**Homo sapiens EIF1AD, Probable RNA-binding protein EIF1AD (entries 1 to 213 of 426)**

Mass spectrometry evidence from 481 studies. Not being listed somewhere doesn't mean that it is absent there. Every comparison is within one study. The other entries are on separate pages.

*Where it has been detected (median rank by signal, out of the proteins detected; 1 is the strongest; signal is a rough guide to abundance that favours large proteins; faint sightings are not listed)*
- LGG275 astrocytoma cells; #350 of 5300 (1 study)
- brain organoids (Homo sapiens with Oropouche virus); #1300 of 5200 (1 study)
- OV81.2 cells; #1700 of 7200 (1 study)
- colon cancer cells; #1700 of 6100 (1 study)
- telencephalic organoids; #1700 of 5900 (1 study)
- microglia; #2000 of 7200 (1 study)
- SQ20B cells; #1300 of 3200 (1 study)
- MD55A3 cells; #2100 of 7700 (1 study)
- MelJuSo cells; #2000 of 6700 (1 study)
- SW1463 cells; #2300 of 8600 (1 study)
- JSQ-3 cells; #1500 of 3300 (1 study)
- Merkel cell carcinoma xenograft tumor (Homo sapiens with Mus musculus); #2700 of 11000 (1 study)
- THP-1 macrophages; #2000 of 5500 (3 studies, 1200 to 2200)
- KG-1 cells; #2000 of 6000 (1 study)
- synovial fibroblasts; #1200 of 2200 (1 study)
- MKL-1 cells (Homo sapiens with Merkel cell polyomavirus); #1700 of 3900 (1 study)
- SK-N-BE(2) cells; #2200 of 6600 (2 studies, 1500 to 2900)
- HCT-15 cells; #2100 of 5900 (2 studies, 1000 to 3200)
- skeletal muscle; #2000 of 5100 (1 study)
- A2780 cells; #2400 of 7600 (2 studies, 1900 to 2900)
- SK-N-BE(2)-C cells; #1900 of 4700 (1 study)
- LS1034 cells; #2500 of 7900 (1 study)
- 143B cells; #1900 of 4500 (1 study)
- HT-1080 cells; #2000 of 5000 (5 studies, 1400 to 4100)
- WaGa cells (Homo sapiens with Merkel cell polyomavirus); #1900 of 4200 (1 study)
- iPSC-derived cardiomyocyte differentiation culture; #1900 of 4400 (1 study)
- BeWo b30 cells; #1900 of 4000 (1 study)
- Hs 578T cells; #2200 of 5500 (1 study)
- OPM-2 cells; #2700 of 8100 (1 study)
- RPMI-8226 cells; #2300 of 6200 (2 studies, 2200 to 2500)
- stem cell-derived islets; #2100 of 4700 (1 study)
- motor cortex; #1700 of 3000 (1 study)
- Jurkat cells; #2500 of 6700 (12 studies, middle half 2200 to 3400)
- ABC-1 cells; #1800 of 3300 (1 study)
- KG-1a cells; #2400 of 6000 (1 study)
- skin organoid epidermis; #2600 of 7100 (1 study)
- OCI-AML3 cells; #2000 of 4300 (1 study)
- SW480 cells; #2800 of 7900 (5 studies, 910 to 4000)
- SK-MEL-147 cells; #2800 of 8000 (1 study)
- HL-60 cells; #2400 of 5600 (2 studies, 1900 to 2800)
- A549-ACE2 cells (Homo sapiens with Severe acute respiratory syndrome-related coronavirus); #2400 of 5700 (1 study)
- JeKo-1 cells; #2400 of 5500 (1 study)
- RCC4 cells; #2600 of 6300 (1 study)
- THP-1 macrophages (Homo sapiens with Vaccinia virus); #2800 of 7200 (1 study)
- A549-ACE2 cells; #2500 of 5700 (3 studies, 2400 to 4000)
- SK-N-BE(2) cells (Homo sapiens with Human alphaherpesvirus 3); #2500 of 5600 (1 study)
- SW620 cells; #2700 of 6700 (4 studies, 2000 to 3100)
- naive pluripotent stem cells; #2200 of 4300 (1 study)
- EBC-1 cells; #2400 of 5000 (2 studies, 1600 to 3200)
- hESC-derived organoids; #2900 of 7200 (1 study)
- A549-ACE2 cells (Homo sapiens with Severe acute respiratory syndrome coronavirus 2); #2600 of 5700 (3 studies, 2400 to 3900)
- QBI-293 cells; #2900 of 7000 (1 study)
- LM3 cells; #2500 of 5300 (1 study)
- BLM cells; #3000 of 7700 (1 study)
- H1299 cells; #3000 of 7500 (2 studies, 2600 to 3400)
- U2OS cells; #2900 of 7400 (9 studies, middle half 2400 to 4400)
- pancreatic cancer cells; #2900 of 7000 (2 studies, 1600 to 4100)
- umbilical vein endothelial cells; #2700 of 6000 (2 studies, 960 to 4400)
- HEK293T cells (Homo sapiens with Severe acute respiratory syndrome coronavirus 2); #2500 of 5200 (1 study)
- 1BR3-hTERT cells; #3000 of 7400 (1 study)
- HGEK-16 gingival keratinocytes (Homo sapiens with Aggregatibacter actinomycetemcomitans); #2000 of 3300 (1 study)
- bronchial epithelial cells (Homo sapiens with Severe acute respiratory syndrome-related coronavirus); #2600 of 5400 (1 study)
- P12-ICHIKAWA cells; #2000 of 3300 (1 study)
- iPSC-derived dopaminergic neurons; #3300 of 8800 (1 study)
- ERα-CALUX cells; #2400 of 4700 (1 study)
- MCF-7 cells; #2900 of 6700 (14 studies, middle half 2400 to 3900)
- blastocyst; #2700 of 5800 (1 study)
- T47D cells; #2600 of 5600 (5 studies, 2100 to 3700)
- HGEK-16 gingival keratinocytes (Homo sapiens with Aggregatibacter aphrophilus); #2000 of 3300 (1 study)
- BT40 cells; #2400 of 4600 (1 study)
- HBEC3-KT cells; #2400 of 4600 (1 study)
- MDA-MB-231 cells; #2700 of 5900 (16 studies, middle half 2200 to 3700)
- HPNE cells; #2500 of 4900 (1 study)
- bronchial epithelial cells; #2600 of 5500 (1 study)
- MV4-11 cells; #3300 of 8400 (2 studies, 1500 to 5200)
- HAP1 cells; #3100 of 7400 (6 studies, 3100 to 3600)
- bronchial epithelial cells (Homo sapiens with Severe acute respiratory syndrome coronavirus 2); #2700 of 5400 (1 study)
- dermal fibroblasts; #2700 of 5700 (3 studies, 2400 to 3700)
- HEK293T cells; #2800 of 5800 (30 studies, middle half 1500 to 3400)
- HCT116 cells; #2800 of 5900 (24 studies, middle half 2300 to 3200)
- T cells; #2400 of 4400 (1 study)
- AGS cells; #2700 of 5300 (3 studies, 2000 to 3300)
- melanoma cells; #3200 of 7400 (1 study)
- VCaP cells; #2900 of 6300 (2 studies, 2500 to 3300)
- cancer cell lines; #3100 of 6900 (2 studies, 1700 to 4400)
- DLD-1 cells; #3600 of 9300 (2 studies, 2800 to 4400)
- MOLT-4 cells; #2900 of 6100 (1 study)
- SCC61 cells; #2100 of 3300 (1 study)
- SUM159PT cells; #3000 of 6400 (2 studies, 2200 to 3800)
- HGEK-16 gingival keratinocytes (Homo sapiens with Aggregatibacter aphrophilus with Aggregatibacter actinomycetemcomitans); #2200 of 3300 (1 study)
- neural progenitor cells; #3200 of 7300 (3 studies, 3100 to 3600)
- AC16 cells (Homo sapiens with Severe acute respiratory syndrome coronavirus 2); #2500 of 4400 (1 study)
- NCI-H838 cells; #2100 of 3100 (1 study)
- SK-BR-3 cells; #2800 of 5700 (2 studies, 2200 to 3500)
- lymphoma cell lines; #3600 of 9100 (1 study)
- KM12 cells; #3100 of 6700 (1 study)
- SW1990 cells; #3200 of 7000 (1 study)
- KM12C cells; #3100 of 6800 (1 study)
- neurons; #2900 of 5800 (1 study)
- HEK293A cells; #2500 of 4400 (1 study)
- jejunal enteroids; #3100 of 6700 (1 study)
- monocyte-derived macrophages; #3000 of 6300 (2 studies, 2700 to 3300)
- K562 cells; #3000 of 6200 (19 studies, middle half 2500 to 3400)
- RC-K8 cells; #3400 of 7800 (1 study)
- SaOS-2 cells; #3200 of 7000 (1 study)
- SKM-1 cells; #3000 of 6000 (1 study)
- NCI-H1568 cells; #3300 of 7200 (1 study)
- OVCAR-3 cells; #3000 of 6000 (2 studies, 1400 to 4600)
- Caki-1 cells; #2200 of 3400 (1 study)
- THP-1 cells; #3000 of 6100 (5 studies, 2700 to 3800)
- LPS141 cells; #3200 of 6600 (1 study)
- T-ALL cells; #3400 of 7500 (1 study)
- double-positive cells; #3000 of 5800 (1 study)
- AMO-1 cells; #2800 of 5300 (1 study)
- OECM-1 cells; #3200 of 6700 (1 study)
- AML cells; #3100 of 6200 (2 studies, 2700 to 3500)
- induced pluripotent stem cells; #3500 of 7800 (13 studies, middle half 3000 to 3800)
- ChiPS4 cells; #2400 of 3900 (1 study)
- Panc-1 cells; #3200 of 6600 (5 studies, 2900 to 3500)
- CCRF-CEM cells; #2400 of 3600 (1 study)
- stem cell-derived cerebral organoids; #2900 of 5600 (1 study)
- KMS-34 cells; #2700 of 4700 (1 study)
- Mono-Mac-6 cells; #3100 of 6000 (1 study)
- MM.1S cells; #3000 of 5600 (8 studies, middle half 2500 to 3300)
- colorectal tumor; #4000 of 10000 (1 study)
- PC-3 cells; #3400 of 7200 (6 studies, 2900 to 4000)
- LP-1 cells; #3600 of 8100 (1 study)
- NCI-H1975 cells; #3600 of 7900 (1 study)
- NT2-D1 cells; #2800 of 4800 (1 study)
- A375 cells; #3100 of 6100 (9 studies, middle half 3000 to 3500)
- AC16 cells; #3200 of 6500 (2 studies, 2800 to 3600)
- HEK293 cells; #3300 of 6800 (29 studies, middle half 2600 to 4100)
- MDA-MB-468 cells; #3300 of 6700 (3 studies, 2800 to 3900)
- bone marrow plasma cells; #2500 of 3900 (1 study)
- HEL cells; #3000 of 5500 (1 study)
- cultured adipocytes; #3200 of 6000 (1 study)
- A549 cells (Homo sapiens with Simian adenovirus Y25 with Severe acute respiratory syndrome coronavirus 2); #3300 of 6400 (1 study)
- MRC-5 cells (Homo sapiens with Simian adenovirus Y25 with Severe acute respiratory syndrome coronavirus 2); #3200 of 5900 (1 study)
- prostate cancer cells; #4000 of 9600 (1 study)
- Burkitt lymphoma tumor; #2900 of 4900 (1 study)
- A431/CCKBR cells; #2500 of 3500 (1 study)
- HK-2 cells (Homo sapiens with Severe acute respiratory syndrome coronavirus 2); #2700 of 4300 (1 study)
- embryonic stem cells; #3700 of 8100 (4 studies, 2400 to 4600)
- COR-L24 cells; #3800 of 8500 (1 study)
- HPAC cells; #3200 of 6100 (1 study)
- Kasumi-1 cells; #3000 of 5200 (2 studies, 2200 to 3700)
- pancreatic cancer cell lines; #2500 of 3500 (1 study)
- N/TERT keratinocytes; #2800 of 4700 (1 study)
- A549 cells (Homo sapiens with Influenza A virus); #3500 of 7300 (2 studies, 3000 to 4000)
- Ewing sarcoma cells; #3500 of 7300 (1 study)
- PLB-985 cells; #3200 of 5900 (1 study)
- HUVEC-CS cells; #3200 of 5900 (1 study)
- AsPC-1 cells; #3400 of 6700 (1 study)
- cholangiocytes; #3600 of 7500 (1 study)
- memory T cells; #3100 of 5500 (1 study)
- GAMG cells; #3600 of 7400 (1 study)
- SD-1 cells; #3200 of 5700 (1 study)
- A549 cells; #3600 of 7400 (16 studies, middle half 2900 to 4400)
- bladder cancer cell lines; #2900 of 4900 (1 study)
- HaCaT cells; #3800 of 8400 (1 study)
- MDA-MB-231-LM2 cells; #3100 of 5600 (1 study)
- Flp-In 293 cells; #3700 of 7700 (1 study)
- 1321N1 cells; #4400 of 11000 (1 study)
- monocyte-derived mature dendritic cells (Homo sapiens with Human alphaherpesvirus 2); #2600 of 3900 (1 study)
- pluripotent stem cells; #3200 of 5600 (1 study)
- HepG2 cells; #3800 of 7800 (9 studies, middle half 2700 to 4300)
- mammary epithelial and breast cancer cell lines; #2800 of 4300 (1 study)
- mature monocyte-derived dendritic cells (Homo sapiens with human herpesvirus 2); #2600 of 3800 (1 study)
- keratinocytes; #2700 of 4000 (1 study)
- hTERT RPE-1 cells; #3800 of 7800 (2 studies, 3000 to 4600)
- SKOV3-IP1 cells; #3400 of 6300 (1 study)
- skin fibroblasts; #3200 of 5700 (3 studies, 2400 to 4100)
- THP-1 cells (Homo sapiens with Semliki Forest virus); #3000 of 4900 (1 study)
- A431 cells; #3800 of 8000 (2 studies, 3200 to 4500)
- SNU-C5 cells (Homo sapiens with Escherichia coli); #4100 of 9100 (1 study)
- NB4 cells; #3300 of 6000 (1 study)
- Ramos cells; #3500 of 6600 (3 studies, 2600 to 4300)
- NBL-S cells; #2700 of 3900 (1 study)
- OCI-Ly1 cells; #3900 of 7900 (1 study)
- colon goblet cells; #3600 of 6800 (1 study)
- mobilized peripheral blood CD34+ cells; #4000 of 8300 (1 study)
- LM2 cells; #3800 of 7400 (1 study)
- MM6 cells; #3400 of 5900 (1 study)
- U937 cells; #3200 of 5400 (6 studies, 1900 to 4700)
- iPSC-derived myoblasts; #3300 of 5700 (1 study)
- naive T cells; #3200 of 5400 (1 study)
- SNU-C5 cells; #3900 of 8000 (1 study)
- UM-UC-3 cells; #3200 of 5200 (1 study)
- brain endothelial cells; #4100 of 8500 (1 study)
- trophoblast stem cells; #2900 of 4400 (1 study)
- ME-1 cells; #3400 of 5800 (1 study)
- RPE-1 cells; #3000 of 4600 (1 study)
- PNT1A cells; #3200 of 5300 (1 study)
- cerebral organoids; #3800 of 7200 (4 studies, 3500 to 4300)
- VL-17A cells; #3500 of 6100 (1 study)
- iPSC-derived cardiomyocytes; #4200 of 8800 (2 studies, 3500 to 4900)
- SH-SY5Y cells; #4200 of 8600 (8 studies, middle half 3900 to 4600)
- A375R cells; #3400 of 5600 (1 study)
- peripheral blood mononuclear cells; #3600 of 6300 (3 studies, 2300 to 4000)
- giant cell tumor of bone cells; #3800 of 7000 (1 study)
- HT-29 cells; #4100 of 8300 (4 studies, 870 to 5600)
- MEL202 R625G-DEG cells; #4000 of 7900 (1 study)
- GP2d cells; #3600 of 6200 (1 study)
- embryoid bodies; #3100 of 4700 (1 study)
- colon organoids; #4000 of 7500 (1 study)
- MEG-01 cells; #3900 of 7300 (2 studies, 3300 to 4600)
- 22Rv1 cells; #3500 of 6000 (5 studies, 2700 to 4000)
- UT-7 cells; #3500 of 5900 (1 study)
- BJ-5ta cells; #3700 of 6400 (1 study)
- leukemic stem/progenitor cells; #4100 of 7800 (1 study)
- MCF7 and T47D cells; #4000 of 7400 (1 study)
- MRC-5 cells; #3500 of 5900 (1 study)
- MIA PaCa-2 cells; #3600 of 6100 (8 studies, middle half 2300 to 4200)